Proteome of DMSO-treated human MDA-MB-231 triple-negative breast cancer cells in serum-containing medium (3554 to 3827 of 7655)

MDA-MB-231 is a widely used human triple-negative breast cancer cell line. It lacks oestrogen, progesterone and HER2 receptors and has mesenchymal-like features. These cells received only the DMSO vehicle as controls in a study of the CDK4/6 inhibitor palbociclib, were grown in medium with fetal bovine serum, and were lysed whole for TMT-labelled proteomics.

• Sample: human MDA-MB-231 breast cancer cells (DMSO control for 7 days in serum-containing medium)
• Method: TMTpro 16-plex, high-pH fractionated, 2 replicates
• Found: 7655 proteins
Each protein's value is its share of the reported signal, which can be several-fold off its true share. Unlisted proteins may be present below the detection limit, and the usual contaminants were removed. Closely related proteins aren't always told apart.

Translocating chain-associated membrane protein 2 (TRAM2): 56 ppm; Major prion protein (PRNP): 56 ppm; RAB11-binding protein RELCH (RELCH): 56 ppm; RNA polymerase II subunit A C-terminal domain phosphatase SSU72 (SSU72): 56 ppm; E3 ubiquitin-protein ligase LRSAM1 (LRSAM1): 56 ppm; E3 ubiquitin-protein ligase RNF31 (RNF31): 56 ppm; Syntaxin-binding protein 4 (STXBP4): 56 ppm; Formin-like protein 3 (FMNL3): 55 ppm; Golgi-resident adenosine 3',5'-bisphosphate 3'-phosphatase (BPNT2): 55 ppm; Signal transducer and activator of transcription 5B (STAT5B): 55 ppm; H/ACA ribonucleoprotein complex subunit 2 (NHP2): 55 ppm; Multivesicular body subunit 12A (MVB12A): 55 ppm.
Kinesin-like protein KIF1B (KIF1B): 55 ppm; ATP synthase F(1) complex subunit delta, mitochondrial (ATP5F1D): 55 ppm; Sperm-associated antigen 7 (SPAG7): 55 ppm; Probable cysteine--tRNA ligase, mitochondrial (CARS2): 55 ppm; Adrenodoxin, mitochondrial (FDX1): 55 ppm; Diacylglycerol lipase-beta (DAGLB): 55 ppm; Syntaxin-18 (STX18): 55 ppm; Bifunctional coenzyme A synthase (COASY): 55 ppm; CD320 antigen (CD320): 55 ppm; Zinc finger MYM-type protein 3 (ZMYM3): 55 ppm; Proteasome subunit beta type-8 (PSMB8): 55 ppm; E3 ubiquitin-protein ligase TRIM21 (TRIM21): 55 ppm.
Tissue-type plasminogen activator (PLAT): 55 ppm; Zinc finger MYM-type protein 1 (ZMYM1): 55 ppm; Striatin-interacting protein 1 (STRIP1): 55 ppm; Conserved oligomeric Golgi complex subunit 7 (COG7): 55 ppm; Signal peptidase complex subunit 1 (SPCS1): 55 ppm; Inhibitor of Bruton tyrosine kinase (IBTK): 55 ppm; ATP-dependent RNA helicase DDX19B (DDX19B): 55 ppm; Cyclic AMP-dependent transcription factor ATF-1 (ATF1): 55 ppm; Terminal uridylyltransferase 4 (TUT4): 55 ppm; Neural cell adhesion molecule 2 (NCAM2): 55 ppm; V-type proton ATPase subunit d 1 (ATP6V0D1): 55 ppm; Ras-related protein Rab-5B (RAB5B): 55 ppm.
Opioid growth factor receptor-like protein 1 (OGFRL1): 55 ppm; Protein Spindly (SPDL1): 54 ppm; RNA N(6)-adenosine-methyltransferase METTL16 (METTL16): 54 ppm; Serine/threonine-protein kinase TBK1 (TBK1): 54 ppm; Protein transport protein Sec61 subunit beta (SEC61B): 54 ppm; Ubiquitin carboxyl-terminal hydrolase 13 (USP13): 54 ppm; Bcl-2-like protein 1 (BCL2L1): 54 ppm; Mitochondrial import inner membrane translocase subunit TIM14 (DNAJC19): 54 ppm; NADH dehydrogenase [ubiquinone] iron-sulfur protein 7, mitochondrial (NDUFS7): 54 ppm; Nucleolar complex protein 4 homolog (NOC4L): 54 ppm; DnaJ homolog subfamily B member 12 (DNAJB12): 54 ppm; Sodium-coupled neutral amino acid symporter 1 (SLC38A1): 54 ppm.
Formin-binding protein 4 (FNBP4): 54 ppm; Serine/threonine-protein kinase PLK1 (PLK1): 54 ppm; Serine/threonine-protein phosphatase PP1-beta catalytic subunit (PPP1CB): 54 ppm; Collagen alpha-1(XIII) chain (COL13A1): 54 ppm; Serine/threonine-protein phosphatase 2A regulatory subunit B'' subunit alpha (PPP2R3A): 54 ppm; Ubiquilin-1 (UBQLN1): 54 ppm; Transmembrane protein 209 (TMEM209): 54 ppm; Mitochondrial dicarboxylate carrier (SLC25A10): 54 ppm; BUD13 homolog (BUD13): 54 ppm; Myosin light chain kinase, smooth muscle (MYLK): 54 ppm; 55 kDa erythrocyte membrane protein (MPP1): 54 ppm; Heat shock factor-binding protein 1 (HSBP1): 54 ppm.
Protein YIPF3 (YIPF3): 54 ppm; Stearoyl-CoA desaturase (SCD): 54 ppm; Ferroptosis suppressor protein 1 (AIFM2): 54 ppm; G patch domain-containing protein 1 (GPATCH1): 54 ppm; Conserved oligomeric Golgi complex subunit 6 (COG6): 54 ppm; Retinol dehydrogenase 14 (RDH14): 54 ppm; Ashwin (C2orf49): 54 ppm; Molybdopterin synthase catalytic subunit (MOCS2): 54 ppm; Small nuclear ribonucleoprotein Sm D1 (SNRPD1): 54 ppm; RalA-binding protein 1 (RALBP1): 54 ppm; Kinesin light chain 4 (KLC4): 54 ppm; Ras-related protein Rab-8B (RAB8B): 53 ppm.
ADP-ribosylation factor-like protein 6-interacting protein 4 (ARL6IP4): 53 ppm; Mesoderm induction early response protein 1 (MIER1): 53 ppm; Metalloproteinase inhibitor 2 (TIMP2): 53 ppm; m-AAA protease-interacting protein 1, mitochondrial (MAIP1): 53 ppm; Coatomer subunit zeta-1 (COPZ1): 53 ppm; Adenylate kinase isoenzyme 6 (AK6): 53 ppm; Protein farnesyltransferase/geranylgeranyltransferase type-1 subunit alpha (FNTA): 53 ppm; TRIO and F-actin-binding protein (TRIOBP): 53 ppm; Maternal embryonic leucine zipper kinase (MELK): 53 ppm; EARP and GARP complex-interacting protein 1 (EIPR1): 53 ppm; Beta-arrestin-1 (ARRB1): 53 ppm; Katanin p60 ATPase-containing subunit A1 (KATNA1): 53 ppm.
Centrosomal protein of 192 kDa (CEP192): 53 ppm; Endoplasmic reticulum lectin 1 (ERLEC1): 53 ppm; Autophagy-related protein 2 homolog A (ATG2A): 53 ppm; YTH domain-containing protein 1 (YTHDC1): 53 ppm; Probable glutathione peroxidase 8 (GPX8): 53 ppm; Dihydroxyacetone phosphate acyltransferase (GNPAT): 53 ppm; Regulation of nuclear pre-mRNA domain-containing protein 1A (RPRD1A): 53 ppm; Formin-like protein 2 (FMNL2): 53 ppm; Oligosaccharyltransferase complex subunit OSTC (OSTC): 53 ppm; ADP/ATP translocase 1 (SLC25A4): 53 ppm; Uncharacterized protein KIAA1671 (KIAA1671): 53 ppm; DNA-directed RNA polymerase II subunit RPB7 (POLR2G): 53 ppm.
Ribosomal biogenesis factor (RBIS): 53 ppm; Mitogen-activated protein kinase 8 (MAPK8): 53 ppm; High mobility group nucleosome-binding domain-containing protein 3 (HMGN3): 53 ppm; Queuine tRNA-ribosyltransferase accessory subunit 2 (QTRT2): 53 ppm; 3-ketodihydrosphingosine reductase (KDSR): 53 ppm; Zinc finger C2HC domain-containing protein 1A (ZC2HC1A): 53 ppm; NADH dehydrogenase [ubiquinone] 1 alpha subcomplex subunit 8 (NDUFA8): 53 ppm; Spindle and kinetochore-associated protein 3 (SKA3): 53 ppm; GRIP and coiled-coil domain-containing protein 1 (GCC1): 53 ppm; U6 snRNA-associated Sm-like protein LSm8 (LSM8): 53 ppm; Cation-dependent mannose-6-phosphate receptor (M6PR): 53 ppm; Zinc finger protein 609 (ZNF609): 53 ppm.
Acyl-coenzyme A thioesterase 1 (ACOT1): 53 ppm; Protein AAR2 homolog (AAR2): 53 ppm; Trafficking protein particle complex subunit 4 (TRAPPC4): 53 ppm; Glucose 1,6-bisphosphate synthase (PGM2L1): 53 ppm; Integrator complex subunit 11 (INTS11): 53 ppm; Tryptophan--tRNA ligase, mitochondrial (WARS2): 52 ppm; Protein lin-54 homolog (LIN54): 52 ppm; Ankyrin-2 (ANK2): 52 ppm; Testis-specific Y-encoded-like protein 1 (TSPYL1): 52 ppm; Ubiquitin-like protein 4A (UBL4A): 52 ppm; Transmembrane protein 41B (TMEM41B): 52 ppm; Rapamycin-insensitive companion of mTOR (RICTOR): 52 ppm.
Protein ZNRD2 (ZNRD2): 52 ppm; Oxysterol-binding protein-related protein 10 (OSBPL10): 52 ppm; Nucleoporin NUP42 (NUP42): 52 ppm; WAS/WASL-interacting protein family member 2 (WIPF2): 52 ppm; Ribosyldihydronicotinamide dehydrogenase [quinone] (NQO2): 52 ppm; mRNA export factor GLE1 (GLE1): 52 ppm; HLA class I histocompatibility antigen, A alpha chain (HLA-A): 52 ppm; Calcium uniporter protein, mitochondrial (MCU): 52 ppm; Transmembrane emp24 domain-containing protein 1 (TMED1): 52 ppm; Mediator of RNA polymerase II transcription subunit 20 (MED20): 52 ppm; Very long chain fatty acid elongase 1 (ELOVL1): 52 ppm; Small ribosomal subunit protein bS16m (MRPS16): 52 ppm.
Inositol-tetrakisphosphate 1-kinase (ITPK1): 52 ppm; Cyclin-dependent kinase 5 (CDK5): 52 ppm; Endoplasmic reticulum mannosyl-oligosaccharide 1,2-alpha-mannosidase (MAN1B1): 52 ppm; Leucine-rich repeat and calponin homology domain-containing protein 4 (LRCH4): 52 ppm; Vitamin K epoxide reductase complex subunit 1 (VKORC1): 52 ppm; Disintegrin and metalloproteinase domain-containing protein 15 (ADAM15): 52 ppm; TOM1-like protein 2 (TOM1L2): 52 ppm; DnaJ homolog subfamily A member 3, mitochondrial (DNAJA3): 52 ppm; STING ER exit protein (STEEP1): 52 ppm; Cyclin-T1 (CCNT1): 52 ppm; Chondroitin sulfate N-acetylgalactosaminyltransferase 2 (CSGALNACT2): 52 ppm; Centrosomal protein of 131 kDa (CEP131): 52 ppm.
Aurora kinase B (AURKB): 52 ppm; Cysteine and glycine-rich protein 2 (CSRP2): 52 ppm; Alpha-endosulfine (ENSA): 52 ppm; Brefeldin A-inhibited guanine nucleotide-exchange protein 1 (ARFGEF1): 52 ppm; Nonsense-mediated mRNA decay factor SMG9 (SMG9): 52 ppm; Chitobiosyldiphosphodolichol beta-mannosyltransferase (ALG1): 52 ppm; ADP-dependent glucokinase (ADPGK): 51 ppm; Insulin-like growth factor-binding protein 4 (IGFBP4): 51 ppm; Trophoblast glycoprotein (TPBG): 51 ppm; Zinc finger protein 462 (ZNF462): 51 ppm; Histone chaperone ASF1B (ASF1B): 51 ppm; GTPase NRas (NRAS): 51 ppm.
Mapk-regulated corepressor-interacting protein 1 (MCRIP1): 51 ppm; U6 snRNA-associated Sm-like protein LSm3 (LSM3): 51 ppm; Histone-lysine N-methyltransferase SETDB1 (SETDB1): 51 ppm; Fatty acyl-CoA reductase 1 (FAR1): 51 ppm; Ribonuclease H2 subunit C (RNASEH2C): 51 ppm; Receptor-type tyrosine-protein phosphatase eta (PTPRJ): 51 ppm; Trichoplein keratin filament-binding protein (TCHP): 51 ppm; Ankyrin repeat domain-containing protein 26 (ANKRD26): 51 ppm; Serpin B8 (SERPINB8): 51 ppm; Myomegalin (PDE4DIP): 51 ppm; Nucleoplasmin-3 (NPM3): 51 ppm; DCN1-like protein 5 (DCUN1D5): 51 ppm.
COP9 signalosome complex subunit 8 (COPS8): 51 ppm; Threonine synthase-like 1 (THNSL1): 51 ppm; 60S ribosome subunit biogenesis protein NIP7 homolog (NIP7): 51 ppm; Baculoviral IAP repeat-containing protein 2 (BIRC2): 51 ppm; BRCA1-A complex subunit RAP80 (UIMC1): 51 ppm; tRNA (cytosine(72)-C(5))-methyltransferase NSUN6 (NSUN6): 51 ppm; ATP-dependent RNA helicase DDX51 (DDX51): 51 ppm; Elongation factor Ts, mitochondrial (TSFM): 51 ppm; Mitochondrial import inner membrane translocase subunit Tim17-A (TIMM17A): 51 ppm; Transcription termination factor 2 (TTF2): 51 ppm; U3 small nucleolar ribonucleoprotein protein IMP4 (IMP4): 51 ppm; E3 ubiquitin-protein ligase DTX3L (DTX3L): 51 ppm.
Myocardin-related transcription factor B (MRTFB): 51 ppm; Helicase SRCAP (SRCAP): 51 ppm; HAUS augmin-like complex subunit 7 (HAUS7): 51 ppm; Tyrosine-protein kinase Lyn (LYN): 51 ppm; Protein deacetylase HDAC6 (HDAC6): 51 ppm; Histone-lysine N-methyltransferase EHMT1 (EHMT1): 51 ppm; Gem-associated protein 2 (GEMIN2): 50 ppm; Mitofusin-2 (MFN2): 50 ppm; Vacuolar protein sorting-associated protein 72 homolog (VPS72): 50 ppm; Cyclin-dependent kinases regulatory subunit 1 (CKS1B): 50 ppm; MOB-like protein phocein (MOB4): 50 ppm; Putative heat shock protein HSP 90-beta 2 (HSP90AB2P): 50 ppm.
Translation factor GUF1, mitochondrial (GUF1): 50 ppm; cAMP-regulated phosphoprotein 19 (ARPP19): 50 ppm; Rho GTPase-activating protein 10 (ARHGAP10): 50 ppm; Vacuolar protein sorting-associated protein 51 homolog (VPS51): 50 ppm; Syntaxin-12 (STX12): 50 ppm; AP-3 complex subunit sigma-1 (AP3S1): 50 ppm; Ferritin heavy chain (FTH1): 50 ppm; Probable E3 ubiquitin-protein ligase HECTD4 (HECTD4): 50 ppm; Phosphatidate cytidylyltransferase, mitochondrial (TAMM41): 50 ppm; Ligand-dependent nuclear receptor-interacting factor 1 (LRIF1): 50 ppm; H(+)/Cl(-) exchange transporter 7 (CLCN7): 50 ppm; Cytosolic iron-sulfur assembly component 2B (CIAO2B): 50 ppm.
HAUS augmin-like complex subunit 1 (HAUS1): 50 ppm; DNA-directed RNA polymerase, mitochondrial (POLRMT): 50 ppm; C-terminal-binding protein 1 (CTBP1): 50 ppm; Sorting nexin-8 (SNX8): 50 ppm; Protein Njmu-R1 (C17orf75): 50 ppm; mRNA-decapping enzyme 1A (DCP1A): 50 ppm; Protein diaphanous homolog 2 (DIAPH2): 50 ppm; Serine dehydratase-like (SDSL): 50 ppm; M-phase phosphoprotein 8 (MPHOSPH8): 50 ppm; Thyroid receptor-interacting protein 6 (TRIP6): 50 ppm; Nucleotide exchange factor SIL1 (SIL1): 50 ppm; ELMO domain-containing protein 2 (ELMOD2): 50 ppm.
Uncharacterized protein C1orf198 (C1orf198): 50 ppm; Lipase maturation factor 2 (LMF2): 50 ppm; DENN domain-containing protein 10 (DENND10): 50 ppm; RNA-binding protein 33 (RBM33): 50 ppm; Serine protease FAM111B (FAM111B): 50 ppm; Pseudouridylate synthase RPUSD2 (RPUSD2): 50 ppm; Fanconi anemia group D2 protein (FANCD2): 49 ppm; SLIT-ROBO Rho GTPase-activating protein 1 (SRGAP1): 49 ppm; Polypeptide N-acetylgalactosaminyltransferase 5 (GALNT5): 49 ppm; DDB1- and CUL4-associated factor 7 (DCAF7): 49 ppm; Cohesin subunit SA-1 (STAG1): 49 ppm; Kinetochore-associated protein DSN1 homolog (DSN1): 49 ppm.
Bcl2-associated agonist of cell death (BAD): 49 ppm; Phosphatidylinositol 3-kinase regulatory subunit beta (PIK3R2): 49 ppm; Pyrroline-5-carboxylate reductase 3 (PYCR3): 49 ppm; Coiled-coil and C2 domain-containing protein 1B (CC2D1B): 49 ppm; Electron transfer flavoprotein-ubiquinone oxidoreductase, mitochondrial (ETFDH): 49 ppm; UPF0696 protein C11orf68 (C11orf68): 49 ppm; DNA methyltransferase 1-associated protein 1 (DMAP1): 49 ppm; Serine/threonine-protein phosphatase 2A 56 kDa regulatory subunit epsilon isoform (PPP2R5E): 49 ppm; E3 ubiquitin-protein ligase TRIM56 (TRIM56): 49 ppm; Serine/threonine-protein kinase A-Raf (ARAF): 49 ppm; Beta-actin-like protein 2 (ACTBL2): 49 ppm; Nuclear receptor coactivator 7 (NCOA7): 49 ppm.
Septin-8 (SEPTIN8): 49 ppm; CD82 antigen (CD82): 49 ppm; NIF3-like protein 1 (NIF3L1): 49 ppm; G-protein coupled receptor-associated protein LMBRD2 (LMBRD2): 49 ppm; 28S rRNA (cytosine-C(5))-methyltransferase (NSUN5): 49 ppm; C-Maf-inducing protein (CMIP): 49 ppm; Inositol polyphosphate 1-phosphatase (INPP1): 49 ppm; Centromere protein V (CENPV): 49 ppm; Coatomer subunit epsilon (COPE): 49 ppm; Zinc finger protein 281 (ZNF281): 49 ppm; Lactadherin (MFGE8): 49 ppm; TGF-beta-activated kinase 1 and MAP3K7-binding protein 2 (TAB2): 49 ppm.
HIRA-interacting protein 3 (HIRIP3): 49 ppm; Polypeptide N-acetylgalactosaminyltransferase 3 (GALNT3): 49 ppm; Probable arginine--tRNA ligase, mitochondrial (RARS2): 49 ppm; Epidermal growth factor receptor kinase substrate 8 (EPS8): 49 ppm; Man(5)GlcNAc(2)-PP-dolichol translocation protein RFT1 (RFT1): 49 ppm; PDZ and LIM domain protein 4 (PDLIM4): 49 ppm; ADP-ribosylation factor 5 (ARF5): 49 ppm; Isochorismatase domain-containing protein 1 (ISOC1): 49 ppm; Cytochrome c oxidase subunit 2 (MT-CO2): 48 ppm; Nitric oxide-associated protein 1 (NOA1): 48 ppm; Centromere protein Q (CENPQ): 48 ppm; Nucleoredoxin (NXN): 48 ppm.
Ribosome production factor 1 (RPF1): 48 ppm; 3-phosphoinositide-dependent protein kinase 1 (PDPK1): 48 ppm; Mediator of RNA polymerase II transcription subunit 26 (MED26): 48 ppm; DNA primase large subunit (PRIM2): 48 ppm; Mitochondrial carnitine/acylcarnitine carrier protein (SLC25A20): 48 ppm; TBC1 domain family member 2B (TBC1D2B): 48 ppm; Death domain-associated protein 6 (DAXX): 48 ppm; Ankyrin repeat domain-containing protein 13A (ANKRD13A): 48 ppm; MOB kinase activator 3A (MOB3A): 48 ppm; ER membrane protein complex subunit 10 (EMC10): 48 ppm.